## I79_024397 (GTP-binding nuclear protein Ran), Cricetulus griseus

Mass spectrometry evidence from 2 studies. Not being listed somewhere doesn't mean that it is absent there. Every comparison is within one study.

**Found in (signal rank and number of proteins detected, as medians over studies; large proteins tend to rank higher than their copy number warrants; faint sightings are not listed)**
- CHO-K1 cells	#2300 of 4400 (1 study)

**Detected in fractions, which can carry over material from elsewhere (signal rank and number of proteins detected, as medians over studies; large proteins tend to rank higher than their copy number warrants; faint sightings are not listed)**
- CHO cells, subcellular fractions pooled	#810 of 4600 (1 study)

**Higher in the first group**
- non-antibody-producing CHO-K1GS cells grown in shake-flask culture; stationary phase (168 h) vs exponential growth phase (96 h): 2.2-fold (n=4)